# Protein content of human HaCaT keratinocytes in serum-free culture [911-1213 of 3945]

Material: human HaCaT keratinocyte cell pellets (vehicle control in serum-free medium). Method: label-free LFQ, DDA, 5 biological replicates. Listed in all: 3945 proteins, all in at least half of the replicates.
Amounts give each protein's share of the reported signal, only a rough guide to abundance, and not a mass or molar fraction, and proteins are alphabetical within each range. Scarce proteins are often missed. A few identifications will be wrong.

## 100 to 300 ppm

| Gene name | Name |
| --- | --- |
| ABCF1 | ATP-binding cassette sub-family F member 1 |
| ACOT9 | Acyl-coenzyme A thioesterase 9, mitochondrial |
| ADK | Adenosine kinase |
| ALDH18A1 | Delta-1-pyrroline-5-carboxylate synthase |
| ALDH4A1 | Delta-1-pyrroline-5-carboxylate dehydrogenase, mitochondrial |
| ALPP | Alkaline phosphatase, placental type |
| ANP32E | Acidic leucine-rich nuclear phosphoprotein 32 family member E |
| AP2A1 | AP-2 complex subunit alpha-1 |
| AP2M1 | AP-2 complex subunit mu |
| APMAP | Adipocyte plasma membrane-associated protein |
| ARHGAP1 | Rho GTPase-activating protein 1 |
| ARPC4 | Actin-related protein 2/3 complex subunit 4 |
| ATP5IF1 | ATPase inhibitor, mitochondrial |
| ATP5ME | ATP synthase F(0) complex subunit e, mitochondrial |
| BAIAP2 | BAR/IMD domain-containing adapter protein 2 |
| BMS1 | Ribosome biogenesis protein BMS1 homolog |
| BOLA2 | BolA-like protein 2 |
| BRIX1 | Ribosome biogenesis protein BRX1 homolog |
| CBX5 | Chromobox protein homolog 5 |
| CHCHD3 | MICOS complex subunit MIC19 |
| CIAPIN1 | Anamorsin |
| CNN3 | Calponin-3 |
| COASY | Bifunctional coenzyme A synthase |
| COPS2 | COP9 signalosome complex subunit 2 |
| COPZ1 | Coatomer subunit zeta-1 |
| COTL1 | Coactosin-like protein |
| CPSF6 | Cleavage and polyadenylation specificity factor subunit 6 |
| CSNK2A1/CSNK2A3 | Casein kinase II subunit alpha |
| CYFIP1 | Cytoplasmic FMR1-interacting protein 1 |
| DARS2 | Aspartate--tRNA ligase, mitochondrial |
| DDOST | Dolichyl-diphosphooligosaccharide--protein glycosyltransferase 48 kDa subunit |
| DKC1 | H/ACA ribonucleoprotein complex subunit DKC1 |
| DNAJC7 | DnaJ homolog subfamily C member 7 |
| DNAJC9 | DnaJ homolog subfamily C member 9 |
| DUT | Deoxyuridine 5'-triphosphate nucleotidohydrolase, mitochondrial |
| EIF2A | Eukaryotic translation initiation factor 2A |
| EIF3H | Eukaryotic translation initiation factor 3 subunit H |
| EIF4B | Eukaryotic translation initiation factor 4B |
| EIF4G2 | Eukaryotic translation initiation factor 4 gamma 2 |
| EIF5 | Eukaryotic translation initiation factor 5 |
| EIF5B | Eukaryotic translation initiation factor 5B |
| ELOB | Elongin-B |
| ELOC | Elongin-C |
| ESYT1 | Extended synaptotagmin-1 |
| F11R | Junctional adhesion molecule A |
| FABP5 | Fatty acid-binding protein 5 |
| FERMT1 | Fermitin family homolog 1 |
| FMR1 | Fragile X messenger ribonucleoprotein 1 |
| FTH1 | Ferritin heavy chain |
| GCSH | Glycine cleavage system H protein, mitochondrial |
| GNG12 | Guanine nucleotide-binding protein G(I)/G(S)/G(O) subunit gamma-12 |
| HCFC1 | Host cell factor 1 |
| HDAC1 | Histone deacetylase 1 |
| HLA-A | HLA class I histocompatibility antigen, A alpha chain |
| ILF2 | Interleukin enhancer-binding factor 2 |
| KRAS | GTPase KRas |
| KRT80 | Keratin, type II cytoskeletal 80 |
| LAMP1 | Lysosome-associated membrane glycoprotein 1 |
| LYPLA1 | Acyl-protein thioesterase 1 |
| LYPLA2 | Acyl-protein thioesterase 2 |
| MAOA | Amine oxidase [flavin-containing] A |
| MAP2K2 | Dual specificity mitogen-activated protein kinase kinase 2 |
| MARS1 | Methionine--tRNA ligase, cytoplasmic |
| MAT2B | Methionine adenosyltransferase 2 subunit beta |
| MCTS1/MCTS2 | Malignant T-cell-amplified sequence 1 |
| METAP2 | Methionine aminopeptidase 2 |
| MPRIP | Myosin phosphatase Rho-interacting protein |
| MRRF | Ribosome-recycling factor, mitochondrial |
| MT-CO2 | Cytochrome c oxidase subunit 2 |
| MTCH2 | Mitochondrial carrier homolog 2 |
| MTDH | Protein LYRIC |
| MYBBP1A | Myb-binding protein 1A |
| NDUFA4 | Cytochrome c oxidase subunit NDUFA4 |
| NEDD8 | Ubiquitin-like protein NEDD8 |
| NOP2 | 28S rRNA (cytosine(4447)-C(5))-methyltransferase |
| NUP214 | Nuclear pore complex protein Nup214 |
| PAFAH1B1 | Platelet-activating factor acetylhydrolase IB subunit beta |
| PDHA1 | Pyruvate dehydrogenase E1 component subunit alpha, somatic form, mitochondrial |
| PDLIM4 | PDZ and LIM domain protein 4 |
| PITPNB | Phosphatidylinositol transfer protein beta isoform |
| PITRM1 | Presequence protease, mitochondrial |
| PPA2 | Inorganic pyrophosphatase 2, mitochondrial |
| PRDX4 | Peroxiredoxin-4 |
| PRXL2A | Peroxiredoxin-like 2A |
| PSMB3 | Proteasome subunit beta type-3 |
| PSMB7 | Proteasome subunit beta type-7 |
| PSMD1 | 26S proteasome non-ATPase regulatory subunit 1 |
| PSMD12 | 26S proteasome non-ATPase regulatory subunit 12 |
| PSMD13 | 26S proteasome non-ATPase regulatory subunit 13 |
| PSMD14 | 26S proteasome non-ATPase regulatory subunit 14 |
| PSMD7 | 26S proteasome non-ATPase regulatory subunit 7 |
| RAB1A | Ras-related protein Rab-1A |
| RAB6A/RAB6B | Ras-related protein Rab-6A |
| RBM4 | RNA-binding protein 4 |
| RECQL | ATP-dependent DNA helicase Q1 |
| REEP5 | Receptor expression-enhancing protein 5 |
| RNPEP | Aminopeptidase B |
| RO60 | RNA-binding protein RO60 |
| RPA3 | Replication protein A 14 kDa subunit |
| RPL36A | Large ribosomal subunit protein eL42 |
| RPL39P5/RPL39 | Putative ribosomal protein eL39-like 5 |
| RPS26/RPS26P11 | Small ribosomal subunit protein eS26 |
| RPS6KA1 | Ribosomal protein S6 kinase alpha-1 |
| RTN4 | Reticulon-4 |
| SCEL | Sciellin |
| SDHB | Succinate dehydrogenase [ubiquinone] iron-sulfur subunit, mitochondrial |
| SEC13 | Protein SEC13 homolog |
| SMAP | Small acidic protein |
| SMARCA5 | SWI/SNF-related matrix-associated actin-dependent regulator of chromatin subfamily A member 5 |
| SMARCC2 | SWI/SNF complex subunit SMARCC2 |
| SNRPA1 | U2 small nuclear ribonucleoprotein A' |
| SNRPC | U1 small nuclear ribonucleoprotein C |
| SNX12 | Sorting nexin-12 |
| SNX6 | Sorting nexin-6 |
| SPCS2 | Signal peptidase complex subunit 2 |
| SRP54 | Signal recognition particle subunit SRP54 |
| SRSF4 | Serine/arginine-rich splicing factor 4 |
| STAT1 | Signal transducer and activator of transcription 1-alpha/beta |
| STAT3 | Signal transducer and activator of transcription 3 |
| STOML2 | Stomatin-like protein 2, mitochondrial |
| TAX1BP3 | Tax1-binding protein 3 |
| TKFC | Triokinase/FMN cyclase |
| TOM1L2 | TOM1-like protein 2 |
| TOR1AIP1 | Torsin-1A-interacting protein 1 |
| U2AF1 | Splicing factor U2AF 35 kDa subunit |
| UBAP2L | Ubiquitin-associated protein 2-like |
| UBQLN1 | Ubiquilin-1 |
| UBTF | Nucleolar transcription factor 1 |
| UGGT1 | UDP-glucose:glycoprotein glucosyltransferase 1 |
| UNC45A | Protein unc-45 homolog A |
| USO1 | General vesicular transport factor p115 |
| USP7 | Ubiquitin carboxyl-terminal hydrolase 7 |
| VARS1 | Valine--tRNA ligase |
| XRN2 | 5'-3' exoribonuclease 2 |
| ZNF326 | DBIRD complex subunit ZNF326 |

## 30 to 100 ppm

| Gene name | Name |
| --- | --- |
| ACACA | Acetyl-CoA carboxylase 1 |
| ACAD9 | Complex I assembly factor ACAD9, mitochondrial |
| ACADM | Medium-chain specific acyl-CoA dehydrogenase, mitochondrial |
| AHSA1 | Activator of 90 kDa heat shock protein ATPase homolog 1 |
| AKAP13 | A-kinase anchor protein 13 |
| AKR1B1 | Aldo-keto reductase family 1 member B1 |
| AKR1C3 | Aldo-keto reductase family 1 member C3 |
| ARHGDIB | Rho GDP-dissociation inhibitor 2 |
| ATP5MG | ATP synthase F(0) complex subunit g, mitochondrial |
| BCAS2 | Pre-mRNA-splicing factor SPF27 |
| BCL2L13 | Bcl-2-like protein 13 |
| CALU | Calumenin |
| CARS1 | Cysteine--tRNA ligase, cytoplasmic |
| CELF1 | CUGBP Elav-like family member 1 |
| CHORDC1 | Cysteine and histidine-rich domain-containing protein 1 |
| CKAP5 | Cytoskeleton-associated protein 5 |
| CLINT1 | Clathrin interactor 1 |
| CLTB | Clathrin light chain B |
| COBLL1 | Cordon-bleu protein-like 1 |
| COL17A1 | Collagen alpha-1(XVII) chain |
| COLGALT1 | Procollagen galactosyltransferase 1 |
| COPE | Coatomer subunit epsilon |
| COPS4 | COP9 signalosome complex subunit 4 |
| CPT2 | Carnitine O-palmitoyltransferase 2, mitochondrial |
| CRIP2 | Cysteine-rich protein 2 |
| CSNK1A1/CSNK1A1L | Casein kinase I isoform alpha |
| CSTF2 | Cleavage stimulation factor subunit 2 |
| CYRIB | CYFIP-related Rac1 interactor B |
| DCTN1 | Dynactin subunit 1 |
| DDX23 | Probable ATP-dependent RNA helicase DDX23 |
| DDX39A | ATP-dependent RNA helicase DDX39A |
| DGKA | Diacylglycerol kinase alpha |
| DIS3 | Exosome complex exonuclease RRP44 |
| DNAJA1 | DnaJ homolog subfamily A member 1 |
| DNAJA2 | DnaJ homolog subfamily A member 2 |
| DNAJC8 | DnaJ homolog subfamily C member 8 |
| DOP1B | Protein DOP1B |
| DSC3 | Desmocollin-3 |
| ECI1 | Enoyl-CoA delta isomerase 1, mitochondrial |
| ECPAS | Proteasome adapter and scaffold protein ECM29 |
| EDC4 | Enhancer of mRNA-decapping protein 4 |
| EDF1 | Endothelial differentiation-related factor 1 |
| EIF2AK2 | Interferon-induced, double-stranded RNA-activated protein kinase |
| EIF3F | Eukaryotic translation initiation factor 3 subunit F |
| EMD | Emerin |
| F8W031 | DUF3456 domain-containing protein |
| FAM136A | Protein FAM136A |
| FKBP2 | Peptidyl-prolyl cis-trans isomerase FKBP2 |
| GDI1 | Rab GDP dissociation inhibitor alpha |
| GIPC1 | PDZ domain-containing protein GIPC1 |
| GNAI2 | Guanine nucleotide-binding protein G(i) subunit alpha-2 |
| GRPEL1 | GrpE protein homolog 1, mitochondrial |
| H1-1 | Histone H1.1 |
| HARS1 | Histidine--tRNA ligase, cytoplasmic |
| HNRNPH2 | Heterogeneous nuclear ribonucleoprotein H2 |
| HPGD | 15-hydroxyprostaglandin dehydrogenase [NAD(+)] |
| HSCB | Iron-sulfur cluster co-chaperone protein HscB |
| HSD17B12 | Very-long-chain 3-oxoacyl-CoA reductase |
| HTATIP2 | Protein HTATIP2 |
| IPO5 | Importin-5 |
| ISG15 | Ubiquitin-like protein ISG15 |
| ISOC2 | Isochorismatase domain-containing protein 2 |
| ITGA2 | Integrin alpha-2 |
| IWS1 | Protein IWS1 homolog |
| KIAA1671 | Uncharacterized protein KIAA1671 |
| KPNA4 | Importin subunit alpha-3 |
| KRT9 | Keratin, type I cytoskeletal 9 |
| LAMB3 | Laminin subunit beta-3 |
| LMO7 | LIM domain only protein 7 |
| LONP1 | Lon protease homolog, mitochondrial |
| MARK2 | Serine/threonine-protein kinase MARK2 |
| MAT2A | S-adenosylmethionine synthase isoform type-2 |
| MCCC1 | Methylcrotonoyl-CoA carboxylase subunit alpha, mitochondrial |
| MINK1 | Misshapen-like kinase 1 |
| MIX23 | Protein MIX23 |
| MKI67 | Proliferation marker protein Ki-67 |
| MRE11 | Double-strand break repair protein MRE11 |
| MRPS35 | Small ribosomal subunit protein mS35 |
| MTPN | Myotrophin |
| MYO1E | Unconventional myosin-Ie |
| NCKAP1 | Nck-associated protein 1 |
| NDUFS2 | NADH dehydrogenase [ubiquinone] iron-sulfur protein 2, mitochondrial |
| NHSL3 | NHS-like protein 3 |
| NIT2 | Omega-amidase NIT2 |
| NNT | NAD(P) transhydrogenase, mitochondrial |
| NOMO2/NOMO1/NOMO3 | BOS complex subunit NOMO2 |
| NPC2 | NPC intracellular cholesterol transporter 2 |
| NUDT5 | ADP-sugar pyrophosphatase |
| NUP133 | Nuclear pore complex protein Nup133 |
| NUP153 | Nuclear pore complex protein Nup153 |
| NUP155 | Nuclear pore complex protein Nup155 |
| OCIAD1 | OCIA domain-containing protein 1 |
| PABPN1 | Polyadenylate-binding protein 2 |
| PAFAH1B3 | Platelet-activating factor acetylhydrolase IB subunit alpha1 |
| PBX1/PBX2/PBX3 | Pre-B-cell leukemia transcription factor 1 |
| PCNP | PEST proteolytic signal-containing nuclear protein |
| PDCD10 | Programmed cell death protein 10 |
| PFKL | ATP-dependent 6-phosphofructokinase, liver type |
| PGLS | 6-phosphogluconolactonase |
| PLEKHF2 | Pleckstrin homology domain-containing family F member 2 |
| PMPCA | Mitochondrial-processing peptidase subunit alpha |
| PMPCB | Mitochondrial-processing peptidase subunit beta |
| POLR2A | DNA-directed RNA polymerase II subunit RPB1 |
| PPIF | Peptidyl-prolyl cis-trans isomerase F, mitochondrial |
| PPME1 | Protein phosphatase methylesterase 1 |
| PPP1CB | Serine/threonine-protein phosphatase PP1-beta catalytic subunit |
| PPP1R12A | Protein phosphatase 1 regulatory subunit 12A |
| PPP1R7 | Protein phosphatase 1 regulatory subunit 7 |
| PRPF40A | Pre-mRNA-processing factor 40 homolog A |
| PRRC2C | Protein PRRC2C |
| PSMB8 | Proteasome subunit beta type-8 |
| PSMD3 | 26S proteasome non-ATPase regulatory subunit 3 |
| PSMD4 | 26S proteasome non-ATPase regulatory subunit 4 |
| PSPH | Phosphoserine phosphatase |
| PTBP3 | Polypyrimidine tract-binding protein 3 |
| PTPN1 | Tyrosine-protein phosphatase non-receptor type 1 |
| PXN | Paxillin |
| RAB1B/RAB1C | Ras-related protein Rab-1B |
| RAB2A | Ras-related protein Rab-2A |
| RABEP2 | Rab GTPase-binding effector protein 2 |
| RAE1 | mRNA export factor RAE1 |
| RALA | Ras-related protein Ral-A |
| RAP1B/RAP1BL | Ras-related protein Rap-1b |
| RBBP4 | Histone-binding protein RBBP4 |
| RNPS1 | RNA-binding protein with serine-rich domain 1 |
| RPRD1B | Regulation of nuclear pre-mRNA domain-containing protein 1B |
| RRP12 | RRP12-like protein |
| SBDS | Ribosome maturation protein SBDS |
| SCFD1 | Sec1 family domain-containing protein 1 |
| SCRIB | Protein scribble homolog |
| SEC31A | Protein transport protein Sec31A |
| SETD3 | Actin-histidine N-methyltransferase |
| SH3BP1/BARGIN | SH3 domain-binding protein 1 |
| SLC12A2 | Solute carrier family 12 member 2 |
| SLC25A13 | Electrogenic aspartate/glutamate antiporter SLC25A13, mitochondrial |
| SLC7A5 | Large neutral amino acids transporter small subunit 1 |
| SLFN5 | Schlafen family member 5 |
| SLTM | SAFB-like transcription modulator |
| SMC2 | Structural maintenance of chromosomes protein 2 |
| SMC4 | Structural maintenance of chromosomes protein 4 |
| SNAP23 | Synaptosomal-associated protein 23 |
| SNRPA | U1 small nuclear ribonucleoprotein A |
| SNW1 | SNW domain-containing protein 1 |
| SON | Protein SON |
| SPATS2L | SPATS2-like protein |
| SPRR1A | Cornifin-A |
| SPTLC1 | Serine palmitoyltransferase 1 |
| SRP72 | Signal recognition particle subunit SRP72 |
| STAU1 | Double-stranded RNA-binding protein Staufen homolog 1 |
| STIM1 | Stromal interaction molecule 1 |
| STXBP2 | Syntaxin-binding protein 2 |
| SUCLG2 | Succinate--CoA ligase [GDP-forming] subunit beta, mitochondrial |
| SUN1 | SUN domain-containing protein 1 |
| TIMM44 | Mitochondrial import inner membrane translocase subunit TIM44 |
| TMED9 | Transmembrane emp24 domain-containing protein 9 |
| TOMM40 | Mitochondrial import receptor subunit TOM40 homolog |
| TP53BP1 | TP53-binding protein 1 |
| TPM1 | Tropomyosin alpha-1 chain |
| TRA2B | Transformer-2 protein homolog beta |
| TWF2 | Twinfilin-2 |
| UGDH | UDP-glucose 6-dehydrogenase |
| UMPS | Uridine 5'-monophosphate synthase |
| UTP18 | U3 small nucleolar RNA-associated protein 18 homolog |
| UTRN | Utrophin |
| WDR5 | WD repeat-containing protein 5 |
| YAP1 | Transcriptional coactivator YAP1 |
| YBX3 | Y-box-binding protein 3 |
| ZC3HAV1 | Zinc finger CCCH-type antiviral protein 1 |